# Nfix (Nuclear factor 1), Rattus norvegicus

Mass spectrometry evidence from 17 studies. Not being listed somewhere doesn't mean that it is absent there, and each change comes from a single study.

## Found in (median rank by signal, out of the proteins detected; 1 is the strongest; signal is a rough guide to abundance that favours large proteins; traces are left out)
- astrocytes; #1500 of 3700 (1 study)
- cerebellum molecular layer; #1800 of 5100 (1 study)
- ovary; #1500 of 2400 (1 study)
- submandibular gland; #2500 of 4700 (1 study)
- cerebellar white matter; #2600 of 4900 (1 study)
- heart; #2800 of 5500 (2 studies, 2600 to 3000)
- spinal cord; #3200 of 7100 (1 study)
- lung; #3400 of 7600 (2 studies, 2400 to 4400)
- bone marrow mesenchymal stromal cells; #3300 of 7300 (1 study)
- cortical neurons; #2800 of 4700 (1 study)
- R28 cells; #2900 of 4200 (1 study)
- kidney; #3400 of 5100 (1 study)
- neurointermediate lobe of pituitary; #4800 of 7800 (1 study)

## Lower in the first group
- angiotumoroids of primary rat breast tumor cells co-cultured with adipose-derived microvascular fragments in low-attachment culture vs spheroids of primary rat breast tumor cells grown in low-attachment culture; angiotumoroid (tumor cells plus microvascular fragments) vs tumor cell spheroid: 1.7× (n=4)
- angiotumoroids of primary rat breast tumor cells co-cultured with adipose-derived microvascular fragments in low-attachment culture vs spheroids of rat adipose-derived microvascular fragments grown in low-attachment culture; angiotumoroid (tumor cells plus microvascular fragments) vs microvascular fragment spheroid: 1.7× (n=4)
- lung tissue of rats; 6 h after oleic acid vs before treatment: 1.6× (n=3)

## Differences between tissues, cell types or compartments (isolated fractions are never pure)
- femoral bone tissue of rats; defect callus with scaffold vs contralateral bone, non-diabetic rats, 21 days: 1.9× higher (n=4)
- femoral bone tissue of rats; defect callus with scaffold vs contralateral bone, diabetic rats, 21 days: 1.4× higher (n=4)
- Rattus norvegicus; lung vs kidney: 1.6× higher (n=4)

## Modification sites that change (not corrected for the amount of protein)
- S265 phosphorylation (F2Z3R4): differentiated rat L6 myotubes; TPA vs untreated: 7.1× higher (n=3)
- S265 phosphorylation (F2Z3R4): differentiated rat L6 myotubes; hyperosmotic stress vs untreated: 2.5× higher (n=3)
- S268 phosphorylation (F2Z3R4): differentiated rat L6 myotubes; TPA vs untreated: 14× higher (n=3)
- S268 phosphorylation (F2Z3R4): differentiated rat L6 myotubes; hyperosmotic stress vs untreated: 4.5× higher (n=3)
- S301 phosphorylation (A0A0G2K1B6): rat cardiac cells in an in vitro model of myocardial hypertrophy and fibrosis; myocardial hypertrophy and fibrosis model vs control: 1.7× lower (n=3)
- S341 phosphorylation (F2Z3R4): differentiated rat L6 myotubes; hyperosmotic stress vs untreated: 2.1× higher (n=3)